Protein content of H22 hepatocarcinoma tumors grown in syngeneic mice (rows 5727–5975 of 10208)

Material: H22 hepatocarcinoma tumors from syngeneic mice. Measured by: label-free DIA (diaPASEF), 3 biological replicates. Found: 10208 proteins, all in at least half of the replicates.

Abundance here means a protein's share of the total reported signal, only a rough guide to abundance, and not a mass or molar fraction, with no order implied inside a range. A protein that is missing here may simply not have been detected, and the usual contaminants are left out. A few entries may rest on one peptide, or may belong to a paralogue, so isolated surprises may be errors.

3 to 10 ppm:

| gene | accession |
| --- | --- |
| Ace | P09470 |
| Acyp2 | P56375 |
| Adcy9 | P51830 |
| Adh1 | P00329 |
| Aldh4a1 | Q8CHT0 |
| Ankrd44 | B2RXR6 |
| Antxr2 | Q6DFX2 |
| Apbb2 | Q9DBR4 |
| Araf | P04627 |
| Arln | Q99M08 |
| Atg12 | Q9CQY1 |
| Atm | Q62388 |
| Atp2b4 | Q6Q477 |
| B4gat1 | Q8BWP8 |
| Bbln | P58686 |
| Bcr | Q6PAJ1 |
| Bet1l | O35153 |
| Brd7 | O88665 |
| Bri3 | P28662 |
| C2 | P21180 |
| Camsap2 | Q8C1B1 |
| Casp2 | P29594 |
| Ccdc50 | Q810U5 |
| Ccdc88b | Q4QRL3 |
| Cd69 | P37217 |
| Cdc20 | Q9JJ66 |
| Cdc45 | Q9Z1X9 |
| Cdca3 | Q99M54 |
| Cdh5 | P55284 |
| Cdh6 | P97326 |
| Cep131 | Q62036 |
| Cep85 | Q8BMK0 |
| Cfap36 | Q8C6E0 |
| Chd8 | Q09XV5 |
| Chek2 | Q9Z265 |
| Chtf8 | P0CG15 |
| Cmip | Q9D486 |
| Cnst | Q8CBC4 |
| Cox10 | Q8CFY5 |
| Crcp | O35427 |
| Cyb561a3 | Q6P1H1 |
| Cyld | Q80TQ2 |
| Cyp4f14 | Q9EP75 |
| D17h6s53e | Q9Z1R4 |
| Dalrd3 | Q6PJN8 |
| Dennd6a | Q8BH65 |
| Dhrsx | Q8VBZ0 |
| Dhx58 | Q99J87 |
| Dnajb14 | Q149L6 |
| Dnal4 | Q9DCM4 |
| Dnase2 | P56542 |
| Dnm1 | P39053 |
| Dsn1 | Q9CYC5 |
| Dtx2 | Q8R3P2 |
| Dus1l | Q8C2P3 |
| Ecd | Q9CS74 |
| Edem3 | Q2HXL6 |
| Eef1akmt2 | Q9D853 |
| Ehbp1 | Q69ZW3 |
| Ei24 | Q61070 |
| Entpd5 | Q9WUZ9 |
| Ep400 | Q8CHI8 |
| Epg5 | Q80TA9 |
| Erf | P70459 |
| Eri3 | Q8C460 |
| Evi2b | Q8VD58 |
| Exd2 | Q8VEG4 |
| Fam136a | Q9CR98 |
| Farp2 | Q91VS8 |
| Fgfr1op2 | Q9CRA9 |
| Fgl2 | P12804 |
| Fn3krp | Q8K274 |
| Fut11 | Q8BHC9 |
| Fzd7 | Q61090 |
| Gabpb2 | P81069 |
| Gadd45gip1 | Q9CR59 |
| Gamt | O35969 |
| Gins3 | Q9CY94 |
| Gja1 | P23242 |
| Gps2 | Q921N8 |
| Gtf2h2 | Q9JIB4 |
| Hgfac | Q9R098 |
| Hint2 | Q9D0S9 |
| Hmg20a | Q9DC33 |
| Hmgb3 | O54879 |
| Hunk | O88866 |
| Ifi203 | O35368 |
| Ifit2 | Q64112 |
| Ighv3-6 | P18531 |
| Iqcb1 | Q8BP00 |
| Isg20l2 | Q3U1G5 |
| Jmjd1c | Q69ZK6 |
| Kat6b | Q8BRB7 |
| Katnb1 | Q8BG40 |
| Kbtbd11 | Q8BNW9 |
| Lamb2 | Q61292 |
| Layn | Q8C351 |
| Leprot | O89013 |
| Llgl2 | Q3TJ91 |
| Lsm11 | Q8BUV6 |
| Ltb4r | O88855 |
| Ly86 | O88188 |
| Lyrm7 | Q9DA03 |
| Maco1 | Q7TQE6 |
| Manbal | Q9D8X0 |
| Meaf6 | Q2VPQ9 |
| Med11 | Q9D8C6 |
| Med7 | Q9CZB6 |
| Mfap2 | P55002 |
| Mgat4b | Q812F8 |
| Micu2 | Q8CD10 |
| Midn | Q3TPJ7 |
| Mkrn2 | Q9ERV1 |
| Mlh1 | Q9JK91 |
| Mob2 | Q8VI63 |
| Mocs1 | Q5RKZ7 |
| Mrm3 | Q5ND52 |
| Mrpl33 | Q9CQP0 |
| Mrpl42 | Q9CPV3 |
| Ms4a6b | Q99N09 |
| Msl2 | Q69ZF8 |
| Mvb12a | Q78HU3 |
| Nabp1 | Q8BGW5 |
| Nadsyn1 | Q711T7 |
| Ncaph2 | Q8BSP2 |
| Nepro | Q8R2U2 |
| Nrde2 | Q80XC6 |
| Nsd2 | Q8BVE8 |
| Nudt19 | P11930 |
| Oard1 | Q8R5F3 |
| Orai1 | Q8BWG9 |
| Orai2 | Q8BH10 |
| Orc6 | Q9WUJ8 |
| Otud7b | B2RUR8 |
| Otulinl | Q3TVP5 |
| P01750 | P01750 |
| P01843 | P01843 |
| P33monox | Q9DBN4 |
| Pank2 | Q7M753 |
| Pcif1 | P59114 |
| Pdgfrb | P05622 |
| Pdk2 | Q9JK42 |
| Pdpn | Q62011 |
| Pfkfb1 | P70266 |
| Pgam5 | Q8BX10 |
| Pgpep1 | Q9ESW8 |
| Phaf1 | Q922R1 |
| Phrf1 | A6H619 |
| Phxr5 | P08399 |
| Piezo1 | E2JF22 |
| Pik3cd | O35904 |
| Pip4k2b | Q80XI4 |
| Pithd1 | Q8BWR2 |
| Pld2 | P97813 |
| Plekhf1 | Q3TB82 |
| Plxdc2 | Q9DC11 |
| Pmf1 | Q9CPV5 |
| Pnkd | Q69ZP3 |
| Pnpla8 | Q8K1N1 |
| Ppm1l | Q8BHN0 |
| Ppp1r14b | Q62084 |
| Prkrip1 | Q9CWV6 |
| Prmt9 | Q3U3W5 |
| Pttg1 | Q9CQJ7 |
| Pxk | Q8BX57 |
| Q5XFZ0 | Q5XFZ0 |
| Q8C5K5 | Q8C5K5 |
| Rab29 | Q91YQ1 |
| Ranbp10 | Q6VN19 |
| Rbck1 | Q9WUB0 |
| Rbfox3 | Q8BIF2 |
| Rbm12b2 | Q66JV4 |
| Rdh14 | Q9ERI6 |
| Rft1 | Q8C3B8 |
| Rin1 | Q921Q7 |
| Rnf214 | Q8BFU3 |
| Rngtt | O55236 |
| Rnpepl1 | G5E872 |
| Rrp36 | Q3UFY0 |
| Rtn4ip1 | Q924D0 |
| Rufy3 | Q9D394 |
| Saa3 | P04918 |
| Sash3 | Q8K352 |
| Scfd2 | Q8BTY8 |
| Sco1 | Q5SUC9 |
| Serpina3g | Q5I2A0 |
| Sestd1 | Q80UK0 |
| Setd6 | Q9CWY3 |
| Setdb1 | O88974 |
| Sirpa | P97797 |
| Slbp | P97440 |
| Slc1a4 | O35874 |
| Slc22a21/Slc22a5 | Q9WTN6 |
| Slc25a25 | A2ASZ8 |
| Slc25a46 | Q9CQS4 |
| Slc26a11 | Q80ZD3 |
| Slc35a2 | Q9R0M8 |
| Slc36a1 | Q8K4D3 |
| Slc38a7 | Q8BWH0 |
| Slc66a3 | Q8C6U2 |
| Smn1 | P97801 |
| Smtn | Q921U8 |
| Spdl1 | Q923A2 |
| Spen | Q62504 |
| Sphk2 | Q9JIA7 |
| Spin4 | Q8K1L2 |
| Spns1 | Q8R0G7 |
| Spty2d1 | Q68FG3 |
| Srebf1 | Q9WTN3 |
| Srfbp1 | Q9CZ91 |
| Srgap3 | Q812A2 |
| Stau2 | Q8CJ67 |
| Steap1 | Q9CWR7 |
| Stx3 | Q64704 |
| Taf12 | Q8VE65 |
| Taf5l | Q91WQ5 |
| Tbl1xr1 | Q8BHJ5 |
| Tcf21 | O35437 |
| Tcf25 | Q8R3L2 |
| Ten1 | Q9D7K2 |
| Tex19.1 | Q99MV2 |
| Thap12 | Q9CUX1 |
| Tmem120a | Q8C1E7 |
| Tmem18 | Q3TUD9 |
| Tmem259 | Q8CIV2 |
| Tnfaip2 | Q61333 |
| Traf7 | Q922B6 |
| Trim3 | Q9R1R2 |
| Trio | Q0KL02 |
| Trit1 | Q80UN9 |
| Trpc4ap | Q9JLV2 |
| Ttc28 | Q80XJ3 |
| Ttl | P38585 |
| Ubtd2 | Q6PGH0 |
| Uros | P51163 |
| Usp33 | Q8R5K2 |
| Uvrag | Q8K245 |
| Wdr76 | A6PWY4 |
| Wfs1 | P56695 |
| Wwc2 | Q6NXJ0 |
| Xaf1 | Q5NBU8 |
| Yif1a | Q91XB7 |
| Yju2 | Q9D6J3 |
| Zfyve1 | Q810J8 |
| Zmym4 | A2A791 |
| Znf318 | Q99PP2 |
| Znf346 | Q9R0B7 |
| Znf385a | Q8VD12 |
| Znf771 | Q8BJ90 |